Arabidopsis thaliana At1g24050/T23E23_11 (At1g24050)

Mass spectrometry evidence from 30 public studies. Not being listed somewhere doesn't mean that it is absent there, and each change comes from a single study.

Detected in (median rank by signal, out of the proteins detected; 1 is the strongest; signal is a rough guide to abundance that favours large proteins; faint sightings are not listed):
leaf | #1100 of 3000 (3 studies, 900 to 2300)
seed | #2500 of 7800 (1 study)
dry seed | #1500 of 2800 (1 study)
seedling | #2100 of 5000 (9 studies, middle half 1300 to 2800)
whole plant | #2200 of 4900 (3 studies, 2000 to 2300)
cultured cells | #1900 of 3500 (3 studies, 390 to 2600)
cell suspension culture | #2500 of 4800 (1 study)
leaf epidermis (Arabidopsis thaliana with Fusarium graminearum) | #2500 of 3600 (1 study)
leaf epidermis | #2500 of 3700 (1 study)
root | #3800 of 7600 (3 studies, 1500 to 4000)
shoot | #3600 of 6100 (2 studies, 3400 to 3800)

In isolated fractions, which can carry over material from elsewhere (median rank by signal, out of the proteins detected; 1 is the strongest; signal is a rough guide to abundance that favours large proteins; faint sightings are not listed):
cell suspension culture, soluble fraction | #470 of 6000 (1 study)

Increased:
snap33-1 mutant vs wild type, in 12-day-old Arabidopsis thaliana seedlings: 2.1× (n=3)

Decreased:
Cvi-0 vs Col-0, imbibed seeds, monosomal fraction, in seeds of Arabidopsis thaliana accession Cvi-0 vs seeds of Arabidopsis thaliana accession Col-0: 2.5× (n=3)
carbon starvation vs control with carbon, in Arabidopsis thaliana Col-0 plants: 2.2× (n=4)
carbon starvation vs control with carbon, in atg5 knockout, in Arabidopsis thaliana plants: 2.1× (n=4)
carbon starvation vs control with carbon, in atg7 knockout, in Arabidopsis thaliana plants: 2.1× (n=4)
carbon starvation vs control with carbon, in atg8 nine-gene mutant, in Arabidopsis thaliana plants: 2.1× (n=4)

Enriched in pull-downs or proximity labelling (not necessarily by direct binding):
SPL-GFP anti-GFP pull-down vs input, in anti-GFP pull-downs from nuclear extracts of induced inflorescences of Arabidopsis thaliana pSPL:SPL-GFP pAP1:AP1-GR ap1 cal plants at 9 days after induction vs nuclear extracts of induced inflorescences of Arabidopsis thaliana pSPL:SPL-GFP pAP1:AP1-GR ap1 cal plants at 9 days after induction: 22× (n=4)
CASP1-TurboID vs plasma membrane TurboID (SYP122), in streptavidin pull-downs from roots of Arabidopsis thaliana seedlings fed biotin: 4× (n=3)
PNET1-TurboID pull-down vs wild type, in streptavidin pull-downs of biotinylated proteins from 4-day-old Arabidopsis thaliana seedlings: quantified only in PNET1-TurboID (n=2)